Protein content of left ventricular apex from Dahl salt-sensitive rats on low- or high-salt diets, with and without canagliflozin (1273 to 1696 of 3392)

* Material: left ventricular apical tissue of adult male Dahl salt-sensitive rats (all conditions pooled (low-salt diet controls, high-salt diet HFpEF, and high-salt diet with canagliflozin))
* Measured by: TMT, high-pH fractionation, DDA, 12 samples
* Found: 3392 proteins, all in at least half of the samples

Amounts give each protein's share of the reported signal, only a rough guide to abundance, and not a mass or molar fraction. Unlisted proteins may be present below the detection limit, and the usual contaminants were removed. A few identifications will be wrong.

rank	gene	accession	protein name	abundance (ppm)
1273	Dnajc3	Q9R0T3	DnaJ homolog subfamily C member 3	170
1274	Asrgl1	Q8VI04	Isoaspartyl peptidase/L-asparaginase	170
1275	Eftud2	F1LM66	Elongation factor Tu GTP-binding domain-containing 2	170
1276	Actr1b	B2RYJ7	ARP1 actin-related protein 1 homolog B (Yeast)	170
1277	S100a13	D3ZTB5	S100 calcium-binding protein A13	170
1278	Srsf3	Q0ZFS8	RCG61099, isoform CRA_b	170
1279	Capg	Q6AYC4	Macrophage-capping protein	170
1280	Clpp	M0RAD5	ATP-dependent Clp protease proteolytic subunit	170
1281	Pdf	F1LVY9	Peptide deformylase	170
1282	Rad23b	Q4KMA2	UV excision repair protein RAD23 homolog B	170
1283	Sacm1l	Q9ES21	Phosphatidylinositol-3-phosphatase SAC1	170
1284	LOC100911101	D4AAU8	Leucine-rich repeat-containing 10	170
1285	Napg	A0A0G2K350	NSF attachment protein gamma	160
1286	Ghitm	Q5XIA8	Growth hormone-inducible transmembrane protein	160
1287	Iba57	D4ADG2	Iron-sulfur cluster assembly factor IBA57	160
1288	Ivns1abp	A0A0G2K427	Influenza virus NS1A binding protein (Predicted), isoform CRA_b	160
1289	Pam	P14925	Peptidylglycine alpha-amidating monooxygenase	160
1290	Gbp1	D3ZKU6	GB1/RHD3-type G domain-containing protein	160
1291	Purb	Q68A21	Transcriptional regulator protein Pur-beta	160
1292	Tmem33	Q9Z142	Transmembrane protein 33	160
1293	Crym	Q9QYU4	Ketimine reductase mu-crystallin	160
1294	Impa1	P97697	Inositol monophosphatase 1	160
1295	Set	Q63945	Protein SET	160
1296	Prph	P21807	Peripherin	160
1297	Mrpl49	Q7TP77	Large ribosomal subunit protein mL49	160
1298	Fubp1	Q32PX7	Far upstream element-binding protein 1	160
1299	Cox15	I6L9I0	Cox15 protein	160
1300	Cnbp	P62634	CCHC-type zinc finger nucleic acid binding protein	160
1301	Atp1b3	Q63377	Sodium/potassium-transporting ATPase subunit beta-3	160
1302	Stxbp3	Q99PV2	Syntaxin binding protein 3, isoform CRA_a	160
1303	Dhrs7c	D3ZGP9	Dehydrogenase/reductase SDR family member 7C	160
1304	Sgta	O70593	Small glutamine-rich tetratricopeptide repeat-containing protein alpha	160
1305	Tesc	D3ZTN1	Tescalcin	160
1306	Fundc2	D3ZAQ0	FUN14 domain-containing 2	160
1307	Igh-1a	P20761	Ig gamma-2B chain C region	160
1308	Plbd1	Q5U2V4	Phospholipase B-like 1	160
1309	Hnrnpf	Q794E4	Heterogeneous nuclear ribonucleoprotein F	160
1310	Arhgef7	O55043	Rho guanine nucleotide exchange factor 7	160
1311	Nudt8	D3ZEH6	Nudix hydrolase 8	160
1312	Mrps31	B0BN56	Small ribosomal subunit protein mS31	160
1313	Atpaf1	D3ZY50	ATP synthase mitochondrial F1 complex assembly factor 1	160
1314	Abce1	D3ZD23	ATP-binding cassette subfamily E member 1	160
1315	Isca2	D4A4L5	Iron-sulfur cluster assembly 2	160
1316	Rpl23a	P62752	Large ribosomal subunit protein uL23	160
1317	Vwf	F1M957	von Willebrand factor	160
1318	Fsd2	D4ADN6	Fibronectin type III and SPRY domain-containing 2	160
1319	Rpl15	P61314	Large ribosomal subunit protein eL15	160
1320	Man2c1	P21139	Alpha-mannosidase 2C1	160
1321	Aars1	P50475	Alanine--tRNA ligase, cytoplasmic	160
1322	Rab6a	Q9WVB1	Ras-related protein Rab-6A	160
1323	Parl	Q3B8P0	Presenilin-associated rhomboid-like protein, mitochondrial	160
1324	Czib	Q498R7	CXXC motif containing zinc binding protein	160
1325	Gtpbp1	D2XV59	GTP-binding protein 1	160
1326	Itga5	A0A0G2K1E2	Integrin alpha 5 (Mapped)	160
1327	Xpo7	A0A0G2JWA3	Exportin 7	160
1328	Usp47	F1MAA1	Ubiquitin-specific peptidase 47	160
1329	Stoml2	Q4FZT0	Stomatin-like protein 2, mitochondrial	160
1330	Prps1/Prps2	P60892	Ribose-phosphate pyrophosphokinase 1	160
1331	Ppa1	F7EPH4	Inorganic pyrophosphatase 1	160
1332	Matr3	P43244	Matrin-3	160
1333	Cpq	Q6IRK9	Carboxypeptidase Q	160
1334	Sar1b	Q5HZY2	Small COPII coat GTPase SAR1B	160
1335	Nckap1	P55161	Nck-associated protein 1	160
1336	Ablim2	Q6KC51	Actin-binding LIM protein 2	160
1337	Shmt1	Q6TXG7	Serine hydroxymethyltransferase	160
1338	Map3k20	D4AE17	Mitogen-activated protein kinase kinase kinase 20	160
1339	Ube2n	Q9EQX9	Ubiquitin-conjugating enzyme E2 N	160
1340	Sf3a1	D3ZQM0	Splicing factor 3a, subunit 1	160
1341	Tubb5	P69897	Tubulin beta-5 chain	160
1342	Mtfp1	Q5XIG9	Mitochondrial fission process 1	160
1343	Arf1/Arf3/Arf2	P84079	ADP-ribosylation factor 1	160
1344	Lrrc39	D3ZXS4	Leucine-rich repeat-containing protein 39	160
1345	Aqp1	P29975	Aquaporin-1	150
1346	Sarnp	Q498U4	SAP domain-containing ribonucleoprotein	150
1347	Rpl35a	P04646	Large ribosomal subunit protein eL33	150
1348	Aldh16a1	Q3T1L0	Aldehyde dehydrogenase family 16 member A1	150
1349	Serping1	Q6P734	Plasma protease C1 inhibitor	150
1350	Nmt1	Q8K1Q0	Glycylpeptide N-tetradecanoyltransferase 1	150
1351	Bclaf1	B1WC16	BCL2-associated transcription factor 1	150
1352	Ppp1r13l	F1LW07	Protein phosphatase 1, regulatory subunit 13-like	150
1353	Wipi1	B2RYM2	WD repeat domain, phosphoinositide-interacting 1	150
1354	Coasy	Q5XIA5	Coenzyme A synthase	150
1355	Mcpt1	P09650	Mast cell protease 1	150
1356	Eml2	Q6P6T4	Echinoderm microtubule-associated protein-like 2	150
1357	Septin7	Q9WVC0	Septin-7	150
1358	Gimap4	Q8K3K9	GTPase IMAP family member 4	150
1359	Luc7l2	B2RYP6	LUC7-like 2 (S. cerevisiae)	150
1360	Comt	P22734	Catechol O-methyltransferase	150
1361	Fahd1	Q6AYQ8	Oxaloacetate tautomerase FAHD1, mitochondrial	150
1362	Ppfibp1	A0A0G2K781	PPFIA-binding protein 1	150
1363	Prmt1	Q63009	Protein arginine N-methyltransferase 1	150
1364	Nmnat3	F7F588	Nicotinamide-nucleotide adenylyltransferase	150
1365	Dap3	Q5U2T0	Death associated protein 3	150
1366	Upf1	A0A0U1RS25	Regulator of nonsense transcripts 1	150
1367	Dnajc10	Q498R3	DnaJ homolog subfamily C member 10	150
1368	Cops6	D3ZI16	COP9 signalosome complex subunit 6	150
1369	Ciapin1	Q5XID1	Anamorsin	150
1370	G3V9J1	G3V9J1	Uncharacterized protein	150
1371	Ero1a	Q8R4A1	ERO1-like protein alpha	150
1372	Ndufa3	A0A0G2KAA3	Ndufa3 protein	150
1373	Sf3b2	D3ZMS1	Splicing factor 3b, subunit 2	150
1374	Inpp5a	D3ZZX1	Inositol polyphosphate-5-phosphatase A	150
1375	Ube2o	F1M403	Ubiquitin-conjugating enzyme E2O	150
1376	Drg2	A0A0G2KAI8	Developmentally-regulated GTP-binding protein 2	150
1377	Armc8	F1M943	Armc8 protein	150
1378	Ptpmt1	P0C089	Phosphatidylglycerophosphatase and protein-tyrosine phosphatase 1	150
1379	Cdk5rap3	Q9JLH7	CDK5 regulatory subunit-associated protein 3	150
1380	Tsfm	Q9QYU2	Elongation factor Ts, mitochondrial	150
1381	Acot13	D3ZA93	Acyl-CoA thioesterase 13	150
1382	Apmap	Q7TP48	Adipocyte plasma membrane-associated protein	150
1383	Atp6v0a1	P25286	V-type proton ATPase 116 kDa subunit a 1	150
1384	Rpn2	P25235	Dolichyl-diphosphooligosaccharide--protein glycosyltransferase subunit 2	150
1385	Pdlim3	Q66HS7	PDZ and LIM domain protein 3	150
1386	Apoc1	P19939	Apolipoprotein C-I	150
1387	Get3	G3V9T7	ATPase Get3	150
1388	Tmed4	B5DEM3	Tmed4 protein	150
1389	Isca1	Q80W96	Iron-sulfur cluster assembly 1 homolog, mitochondrial	150
1390	Eif2s2	Q6P685	Eukaryotic translation initiation factor 2 subunit beta	150
1391	Sec23a	A0A0G2JZM2	Protein transport protein SEC23	150
1392	Coa5	D3ZB55	Cytochrome C oxidase assembly factor 5	150
1393	Cast	P27321	Calpastatin	150
1394	Cspg4	Q00657	Chondroitin sulfate proteoglycan 4	150
1395	Acaa1a/Acaa1b	P21775	3-ketoacyl-CoA thiolase A, peroxisomal	150
1396	Farsb	Q68FT7	Phenylalanyl-tRNA synthetase subunit beta	150
1397	Isoc2b	M0RAK2	Isochorismatase domain containing 2b	150
1398	Fdxr	P56522	NADPH:adrenodoxin oxidoreductase, mitochondrial	150
1399	Slirp	D4A4W6	RCG20695, isoform CRA_b	150
1400	Fkbp5	Q5U2T9	Peptidylprolyl isomerase	150
1401	Sync	D3ZM91	Syncoilin (Predicted)	150
1402	G3bp1	D3ZYS7	G3BP stress granule assembly factor 1	150
1403	Pi4k2a	Q99M64	Phosphatidylinositol 4-kinase type 2-alpha	150
1404	Cox6a2	P10817	Cytochrome c oxidase subunit 6A2, mitochondrial	150
1405	Kyat1	Q08415	Kynurenine--oxoglutarate transaminase 1	150
1406	Nos3	Q62600	Nitric oxide synthase 3	150
1407	Mfn2	Q8R500	Mitofusin-2	140
1408	Iscu	B2RZ79	Iron-sulfur cluster assembly enzyme	140
1409	Mgll	Q8R431	Monoglyceride lipase	140
1410	Tgfbi	D4A8G5	Transforming growth factor, beta-induced	140
1411	Copb1	P23514	Coatomer subunit beta	140
1412	Phkb	A0A0G2K9C8	Phosphorylase b kinase regulatory subunit	140
1413	Eif3h	Q6P9U8	Eukaryotic translation initiation factor 3 subunit H	140
1414	Rnf114	Q6J2U6	E3 ubiquitin-protein ligase RNF114	140
1415	Tjp2	Q3ZB99	Tight junction protein 2	140
1416	Tbc1d4	D3Z881	TBC1 domain family, member 4	140
1417	Rras	D3Z8L7	Ras-related protein R-Ras	140
1418	Nfu1	D3ZA85	Histone cell cycle regulation defective interacting protein 5 (Predicted), isoform CRA_a	140
1419	Mospd1	Q5RJS6	Motile sperm domain-containing protein 1	140
1420	Mrpl39	M0R6J0	Mitochondrial ribosomal protein L39	140
1421	Lmnb2	D3ZLC1	Lamin B2	140
1422	Coq2	Q499N4	4-hydroxybenzoate polyprenyltransferase, mitochondrial	140
1423	Qki	Q91XU1	KH domain-containing RNA-binding protein QKI	140
1424	Mrpl41	Q5BJX1	Large ribosomal subunit protein mL41	140
1425	Rpl27a	P18445	Large ribosomal subunit protein uL15	140
1426	Dhrs7	D4A0T8	Dehydrogenase/reductase 7	140
1427	Fxn	D3ZYW7	Frataxin, mitochondrial	140
1428	Arl3	P37996	ADP-ribosylation factor-like protein 3	140
1429	Txndc5	D3ZZC1	Thioredoxin domain-containing protein 5	140
1430	Fry	C0IXW6	Furry-like protein	140
1431	Itgb1bp2	D3ZW59	Integrin beta 1 binding protein 2 (Predicted)	140
1432	Sco1	B0BNM7	Sco1 protein	140
1433	Eif4a1	Q6P3V8	Eukaryotic translation initiation factor 4A1	140
1434	Lars2	A0A0G2K9E5	Leucyl-tRNA synthetase 2, mitochondrial	140
1435	Nqo1	P05982	NAD(P)H dehydrogenase [quinone] 1	140
1436	Lman1	Q62902	Protein ERGIC-53	140
1437	Rhog	Q32PX6	Ras homolog family member G	140
1438	Abcf2	A2VD14	ATP-binding cassette subfamily F member 2	140
1439	Ctbp1	Q9Z2F5	C-terminal-binding protein 1	140
1440	Gpld1	Q8R2H5	Phosphatidylinositol-glycan-specific phospholipase D	140
1441	Alpk3	D3ZH28	Alpha-kinase 3	140
1442	Nars	F1LPV0	Asparaginyl-tRNA synthetase	140
1443	S100a10	P05943	Protein S100-A10	140
1444	Tsg101	Q6IRE4	Tumor susceptibility gene 101 protein	140
1445	Rpl19	P84100	Large ribosomal subunit protein eL19	140
1446	Retsat	Q8VHE9	All-trans-retinol 13,14-reductase	140
1447	Fhod3	F1LRX2	Formin homology 2 domain-containing 3	140
1448	Ptprm	F1LPJ1	Protein tyrosine phosphatase, receptor type, M	140
1449	RT1.A1(f)	O19446	MHC class I protein	140
1450	Slc44a2	B4F795	Choline transporter-like protein 2	140
1451	Cd9	P40241	CD9 antigen	140
1452	Ndufb1	P0DN35	NADH dehydrogenase [ubiquinone] 1 beta subcomplex subunit 1	140
1453	Arpc5	Q4KLF8	Actin-related protein 2/3 complex subunit 5	140
1454	Myl12b/Rlc-a	P18666	Myosin regulatory light chain 12B	140
1455	Itpa	D3ZW55	Inosine triphosphate pyrophosphatase	140
1456	Ptgis	Q62969	Prostacyclin synthase	140
1457	Hba-a2	A0A0G2JSV6	Globin c2	140
1458	Psmb1	P18421	Proteasome subunit beta type-1	130
1459	Tap1	P36370	Antigen peptide transporter 1	130
1460	Ephx1	P07687	Epoxide hydrolase 1	130
1461	Rps23	P62268	Small ribosomal subunit protein uS12	130
1462	Mrpl37	Q6AXT0	Large ribosomal subunit protein mL37	130
1463	Raph1	D4ADX8	Ras association (RalGDS/AF-6) and pleckstrin homology domains 1	130
1464	Abhd10	Q5I0K5	Palmitoyl-protein thioesterase ABHD10, mitochondrial	130
1465	Dctn3	D4A1B8	Dynactin subunit 3	130
1466	Tmed7	D3ZTX0	Transmembrane emp24 domain-containing protein 7	130
1467	Inppl1	Q9WVR3	Phosphatidylinositol 3,4,5-trisphosphate 5-phosphatase 2	130
1468	Ccdc47	Q5U2X6	PAT complex subunit CCDC47	130
1469	Rab3a	P63012	Ras-related protein Rab-3A	130
1470	Pptc7	D4A520	Protein phosphatase	130
1471	Acly	P16638	ATP-citrate synthase	130
1472	Perm1	D3ZH76	PPARGC1 and ESRR-induced regulator, muscle 1	130
1473	Dlg1	Q62696	Disks large homolog 1	130
1474	Tnpo1	F1LQP9	Transportin 1	130
1475	Ada	Q920P6	Adenosine deaminase	130
1476	Plpbp	D3ZCA0	Pyridoxal phosphate homeostasis protein	130
1477	Atp6v0d1	Q5M7T6	V-type proton ATPase subunit	130
1478	Afdn	O35889	Afadin	130
1479	Calu	G3V6S3	Calumenin	130
1480	Rps16	P62250	Small ribosomal subunit protein uS9	130
1481	Elavl1	B5DF91	ELAV-like protein 1	130
1482	Ensa	P60841	Alpha-endosulfine	130
1483	Rdh13	D3ZFR9	Retinol dehydrogenase 13	130
1484	Tmx2	Q5XIK2	Thioredoxin-related transmembrane protein 2	130
1485	Eif3k	A0A0G2JU77	Eukaryotic translation initiation factor 3 subunit K	130
1486	Prpf19	Q9JMJ4	Pre-mRNA-processing factor 19	130
1487	Lyrm1	B2RYU8	LYR motif-containing protein 1	130
1488	Fam49b	B2GUZ9	Fam49b protein	130
1489	Slc30a9	D3ZWW5		130
1490	Mrpl45	D4A104	Mitochondrial ribosomal protein L45	130
1491	Nrdc	P47245	Nardilysin	130
1492	Adipoq	Q8K3R4	Adiponectin, C1Q and collagen domain-containing	130
1493	Swap70	D3ZRE7	SWAP complex protein (Predicted), isoform CRA_b	130
1494	Nup93	Q66HC5	Nuclear pore complex protein Nup93	130
1495	Pak2	Q64303	Serine/threonine-protein kinase PAK 2	130
1496	Copg2	D4ABY2	Coatomer subunit gamma-2	130
1497	NEWGENE_1582994	A0A0U1RRP2	DCN1-like protein	130
1498	Ehhadh	P07896	Peroxisomal bifunctional enzyme	130
1499	Eif4a3	Q3B8Q2	Eukaryotic initiation factor 4A-III	130
1500	Tmx4	G3V912	Thioredoxin domain containing 13	130
1501	Gclm	P48508	Glutamate--cysteine ligase regulatory subunit	130
1502	Lgalsl	B4F7A3	Galectin	130
1503	Mapk3	P21708	Mitogen-activated protein kinase 3	130
1504	Uba2	B1WC32	SUMO-activating enzyme subunit 2	130
1505	Rhot1	A1L1L6	Mitochondrial Rho GTPase	130
1506	Rtn1	Q64548	Reticulon-1	130
1507	Slc25a42	P0C546	Mitochondrial coenzyme A transporter SLC25A42	130
1508	Snx5	B1H267	Sorting nexin-5	130
1509	Vapb	Q9Z269	Vesicle-associated membrane protein-associated protein B	130
1510	Mt-atp6	P05504	ATP synthase F(0) complex subunit a	130
1511	Nploc4	Q9ES54	Nuclear protein localization protein 4 homolog	130
1512	Eif3i	B0BNA7	Eukaryotic translation initiation factor 3 subunit I	130
1513	Araf	P14056	Serine/threonine-protein kinase A-Raf	130
1514	Erap1	Q9JJ22	Endoplasmic reticulum aminopeptidase 1	130
1515	Cars	G3V9K0	Cars protein	130
1516	Ppcs	D4A6X7	Phosphopantothenoylcysteine synthetase	130
1517	Mrpl11	Q5XIE3	Large ribosomal subunit protein uL11m	130
1518	Ilf2	Q7TP98	Interleukin enhancer-binding factor 2	130
1519	Golga4	Q5U4E6	Golgin subfamily A member 4	130
1520	Gripap1	Q9JHZ4	GRIP1-associated protein 1	130
1521	Rbm25l1	D3Z8R4	RNA-binding motif protein 25-like 1	130
1522	Gnb3	P52287	Guanine nucleotide-binding protein G(I)/G(S)/G(T) subunit beta-3	130
1523	Pi4ka	O08662	Phosphatidylinositol 4-kinase alpha	130
1524	Lpcat3	Q5FVN0	Lysophospholipid acyltransferase 5	130
1525	Cops5	Q4KM69	COP9 (Constitutive photomorphogenic) homolog, subunit 5 (Arabidopsis thaliana)	130
1526	Lactb2	Q561R9	Endoribonuclease LACTB2	130
1527	Gstt2	P30713	Glutathione S-transferase theta-2	130
1528	Khdrbs1/Khdrbs2	Q91V33	KH domain-containing, RNA-binding, signal transduction-associated protein 1	130
1529	Rpl26	P12749	Large ribosomal subunit protein uL24	130
1530	Fmo1	P36365	Flavin-containing monooxygenase 1	130
1531	Cds2	Q91XU8	Phosphatidate cytidylyltransferase 2	130
1532	Ctsa	Q6AYS3	Carboxypeptidase	130
1533	Api5	B1WC49	Api5 protein	130
1534	Raly	Q5PQR0	RALY heterogeneous nuclear ribonucleoprotein	130
1535	Ddx6	D3ZD73	DEAD-box helicase 6	130
1536	Rock1	Q63644	Rho-associated protein kinase 1	130
1537	Cygb	Q921A4	Cytoglobin	130
1538	Mri1	Q5HZE4	Methylthioribose-1-phosphate isomerase	130
1539	Clta	P08081	Clathrin light chain A	130
1540	Rps7	P62083	Small ribosomal subunit protein eS7	130
1541	Vps26b	B1WBS4	Similar to Vacuolar protein sorting 26 homolog (VPS26 protein homolog), isoform CRA_a	130
1542	Nudt13	M0R515	Nudix hydrolase 13	130
1543	Ctsb	P00787	Cathepsin B	130
1544	Mif	P30904	Macrophage migration inhibitory factor	130
1545	Snx27	Q8K4V4	Sorting nexin-27	130
1546	F12	D3ZTE0	Coagulation factor XII	130
1547	Crk	Q63768	Adapter molecule crk	130
1548	Mapk14	P70618	Mitogen-activated protein kinase 14	130
1549	Esyt2	D3ZJ32	Extended synaptotagmin 2	130
1550	Lrp1	G3V928	Prolow-density lipoprotein receptor-related protein 1	130
1551	Nt5e	P21588	5'-nucleotidase	130
1552	Septin2	Q91Y81	Septin-2	130
1553	C8b	P55314	Complement component C8 beta chain	120
1554	Ranbp3	M0RD63	RAN-binding protein 3	120
1555	Psma2	P17220	Proteasome subunit alpha type-2	120
1556	Ttc19	D4A6D7	Tetratricopeptide repeat protein 19, mitochondrial	120
1557	Rtn2	Q6WN19	Reticulon-2	120
1558	LOC108348180	D4A7R0	Signal recognition particle subunit SRP72	120
1559	Rab5c	B0BNK1	RAB5C, member RAS oncogene family	120
1560	Map2k4	F1LP57	Mitogen-activated protein kinase kinase 4	120
1561	Farsa	Q505J8	Phenylalanine--tRNA ligase alpha subunit	120
1562	Timm9	Q9WV97	Mitochondrial import inner membrane translocase subunit Tim9	120
1563	Fam136a	B0BN94	Protein FAM136A	120
1564	Arl6ip5	Q9ES40	PRA1 family protein 3	120
1565	Picalm	O55012	Phosphatidylinositol-binding clathrin assembly protein	120
1566	Cacna2d2	Q8CFG6	Voltage-dependent calcium channel subunit alpha-2/delta-2	120
1567	Lyrm4	D3ZYM7	LYR motif-containing 4	120
1568	Ppp1r12c	A0A0G2K4R1	Protein phosphatase 1 regulatory subunit	120
1569	Eif2s1	P68101	Eukaryotic translation initiation factor 2 subunit 1	120
1570	Lias	Q5XIH4	Lipoyl synthase, mitochondrial	120
1571	Hmox2	P23711	Heme oxygenase 2	120
1572	Cotl1	B0BNA5	Coactosin-like protein	120
1573	Pam16	D3ZZV1	Presequence translocase-associated motor 16	120
1574	Ssb	P38656	Lupus La protein homolog	120
1575	Lamtor1	Q6P791	Ragulator complex protein LAMTOR1	120
1576	Gsr	P70619	Glutathione reductase	120
1577	Coro1a	Q91ZN1	Coronin-1A	120
1578	Snf8	Q5RK19	Vacuolar-sorting protein SNF8	120
1579	Pnpla8	D3ZRC4	Calcium-independent phospholipase A2-gamma	120
1580	Ube3a	A0A0G2JTH7	Ubiquitin-protein ligase E3A	120
1581	Enah	Q5XHX3	ENAH, actin regulator	120
1582	Tmem109	Q6AYQ4	Voltage-gated monoatomic cation channel TMEM109	120
1583	Rrm1	Q5U2Q5	Ribonucleoside-diphosphate reductase	120
1584	Fkbp4	Q9QVC8	Peptidyl-prolyl cis-trans isomerase FKBP4	120
1585	Lrrc47	F1LT49	Leucine-rich repeat-containing 47	120
1586	Ccdc127	Q6PEB9	Coiled-coil domain-containing protein 127	120
1587	Rragc	Q0D2L6	Ras-related GTP-binding protein	120
1588	Dazap1	Q4KLZ3	DAZ associated protein 1, isoform CRA_a	120
1589	Adprhl1	Q5XIB3	Inactive ADP-ribosyltransferase ARH2	120
1590	Usp10	Q3KR59	Ubiquitin carboxyl-terminal hydrolase 10	120
1591	Stat5b/Stat5a	P52632	Signal transducer and activator of transcription 5B	120
1592	Plp1	P60203	Myelin proteolipid protein	120
1593	Tmed10	Q63584	Transmembrane emp24 domain-containing protein 10	120
1594	Ccar2	F1LM55	Cell cycle and apoptosis regulator 2	120
1595	Tmpo	Q62733	Lamina-associated polypeptide 2, isoform beta	120
1596	Mrpl40	P83565	Large ribosomal subunit protein mL40	120
1597	Armc1	B0BN83	Armadillo repeat-containing protein 1	120
1598	Ccdc90b	Q4V897	Coiled-coil domain-containing protein 90B, mitochondrial	120
1599	Rps27/Rps27l	Q71TY3	Small ribosomal subunit protein eS27	120
1600	Sec23ip	G3V8Q8	RCG40648, isoform CRA_b	120
1601	Ipo9	D4A857	Importin 9	120
1602	Sqor	B0BMT9	Sqrdl protein	120
1603	Ppp2r2a	P36876	Serine/threonine-protein phosphatase 2A 55 kDa regulatory subunit B alpha isoform	120
1604	Mapre1	Q66HR2	Microtubule-associated protein RP/EB family member 1	120
1605	Rps18	P62271	Small ribosomal subunit protein uS13	120
1606	Agrn	P25304	Agrin	120
1607	Nbas	F1M0U5	NBAS subunit of NRZ tethering complex	120
1608	Umps	Q4QQS7	Uridine monophosphate synthetase	120
1609	Postn	A0A097BW25	Periostin	120
1610	Cdc42bpb	Q7TT49	Serine/threonine-protein kinase MRCK beta	120
1611	Sec24c	A0A0G2JZF0	SEC24 homolog C, COPII coat complex component	120
1612	Dpp3	O55096	Dipeptidyl peptidase 3	120
1613	Psmb7	Q9JHW0	Proteasome subunit beta type-7	120
1614	Dhx9	D4A9D6	DEAH (Asp-Glu-Ala-His) box polypeptide 9 (Predicted)	120
1615	LOC100912618	D3ZFY8	Ubiquitin-conjugating enzyme E2 V1	120
1616	Septin8	B0BNF1	Septin-8	120
1617	Msra	Q923M1	Mitochondrial peptide methionine sulfoxide reductase	120
1618	Mrps2	D3ZY44	Mitochondrial ribosomal protein S2	120
1619	Ist1	Q568Z6	IST1 homolog	120
1620	Mrpl10	P0C2C4	Large ribosomal subunit protein uL10m	120
1621	Mlec	Q5FVQ4	Malectin	120
1622	Fgf1	P61149	Fibroblast growth factor 1	120
1623	Myh10	Q9JLT0	Myosin-10	120
1624	Mrps35	D4A9Z6	Mitochondrial ribosomal protein S35	120
1625	Ctsc	P80067	Dipeptidyl peptidase 1	120
1626	Abcc4	F1M3J4	ATP-binding cassette subfamily C member 4	120
1627	Mrpl16	Q5M818	Large ribosomal subunit protein uL16m	120
1628	Fars2	Q6AYQ3	Phenylalanine--tRNA ligase, mitochondrial	120
1629	Psmd9	Q9WTV5	26S proteasome non-ATPase regulatory subunit 9	120
1630	Arpc1a	Q99PD4	Actin-related protein 2/3 complex subunit 1A	120
1631	Tbca	Q6PEC1	Tubulin-specific chaperone A	120
1632	Metap2	P38062	Methionine aminopeptidase 2	120
1633	Hist1h1d	M0R7B4	Histone cluster 1 H1 family member d	120
1634	Cox14	Q5XFV8	Cytochrome c oxidase assembly protein COX14	120
1635	Mbnl2	F2Z3T4	Muscleblind-like protein 2	120
1636	Cpa3	P21961	Mast cell carboxypeptidase A	120
1637	Fetub	Q9QX79	Fetuin-B	120
1638	Homer1	Q9Z214	Homer protein homolog 1	110
1639	Wnk1	Q9JIH7	Serine/threonine-protein kinase WNK1	110
1640	Smtn	D4ABA5	RCG35999, isoform CRA_a	110
1641	Grsf1	F1LRK4	G-rich RNA sequence-binding factor 1	110
1642	Dhrs11	G3V978	Dehydrogenase/reductase 11	110
1643	Strn3	P58405	Striatin-3	110
1644	Cog5	A0A0G2K9P5	Component of oligomeric golgi complex 5	110
1645	Grb2	P62994	Growth factor receptor-bound protein 2	110
1646	Rab8a/Rab8b	P35280	Ras-related protein Rab-8A	110
1647	Rab10	P35281	Ras-related protein Rab-10	110
1648	Serpina10	Q62975	Protein Z-dependent protease inhibitor	110
1649	Trnt1	Q4VBH2	tRNA nucleotidyl transferase 1	110
1650	Ttc37	D3ZL50	Tetratricopeptide repeat domain 37	110
1651	Ssbp1	P28042	Single-stranded DNA-binding protein, mitochondrial	110
1652	Gpx3	P23764	Glutathione peroxidase 3	110
1653	Metap1	D3ZE72	Methionine aminopeptidase	110
1654	Vps13a	D4A899	Vacuolar protein sorting 13 homolog A	110
1655	Trim5	Q6AYT1	Tripartite motif-containing 5	110
1656	Tial1	Q5BJN3	Tia1 cytotoxic granule-associated RNA-binding protein-like 1	110
1657	Mrps6	F1M6D0	Mitochondrial ribosomal protein S6	110
1658	Icam2	Q6AXM6	Intercellular adhesion molecule 2	110
1659	Abhd14b	Q6DGG1	Putative protein-lysine deacylase ABHD14B	110
1660	Rcn1	D3ZUB0	Reticulocalbin 1	110
1661	Coa7	D4AC65	Cytochrome c oxidase assembly factor 7	110
1662	Hspb2	O35878	Heat shock protein beta-2	110
1663	Dusp27	D3ZRM0	Dual-specificity phosphatase 27, atypical	110
1664	Mmrn2	D4ABX6	Multimerin 2	110
1665	Dnajc19	M0R6L8	DnaJ heat shock protein family (Hsp40) member C19	110
1666	Rpl31	P62902	Large ribosomal subunit protein eL31	110
1667	Efr3a	D4ADS9	EFR3 homolog A	110
1668	Ppm1f	Q9WVR7	Protein phosphatase 1F	110
1669	Khsrp	Q99PF5	Far upstream element-binding protein 2	110
1670	Eif3m	D3ZAZ0	Eukaryotic translation initiation factor 3 subunit M	110
1671	Sdhc	Q641Z9	Succinate dehydrogenase complex subunit C	110
1672	Akap2	Q5U301	A-kinase anchor protein 2	110
1673	Ppp6c	Q64620	Serine/threonine-protein phosphatase 6 catalytic subunit	110
1674	Dcxr	Q920P0	L-xylulose reductase	110
1675	Pkg	A9LNM8	cGMP-dependent protein kinase	110
1676	Enpp1	Q924C3	Ectonucleotide pyrophosphatase/phosphodiesterase family member 1	110
1677	Ubap2l	Q4V8A7	RCG62582, isoform CRA_b	110
1678	Arpc3	B2GV73	Actin-related protein 2/3 complex subunit 3	110
1679	Alad	P06214	Delta-aminolevulinic acid dehydratase	110
1680	Epm2aip1	F1M471	EPM2A-interacting protein 1	110
1681	Arpc1b	O88656	Actin-related protein 2/3 complex subunit 1B	110
1682	Rab11fip5	A0A0G2K4A0	RAB11 family-interacting protein 5	110
1683	Rbm24	M0R7T6	RNA-binding protein 24	110
1684	Q38PG1	Q38PG1	AHNAK 1	110
1685	Bag6	Q6MG49	Large proline-rich protein BAG6	110
1686	Trak1	D4ACC5	Similar to 106 kDa O-GlcNAc transferase-interacting protein (Predicted), isoform CRA_a	110
1687	Lsamp	Q62813	Limbic system-associated membrane protein	110
1688	Atp5f1e	P29418	ATP synthase F(1) complex subunit epsilon, mitochondrial	110
1689	Dhx15	D3ZD97	DEAH (Asp-Glu-Ala-His) box polypeptide 15 (Predicted), isoform CRA_b	110
1690	Pnkd	F1M1E4	PNKD metallo-beta-lactamase domain-containing	110
1691	Scpep1	Q920A6	Retinoid-inducible serine carboxypeptidase	110
1692	Mrpl47	Q3B8R7	Mitochondrial ribosomal protein L47	110
1693	Git1	Q9Z272	ARF GTPase-activating protein GIT1	110
1694	Vps25	P0C0A1	Vacuolar protein-sorting-associated protein 25	110
1695	Timm8a	Q9WVA1	Mitochondrial import inner membrane translocase subunit Tim8 A	110
1696	Serpinf1	Q80ZA3	Alpha-2 antiplasmin	110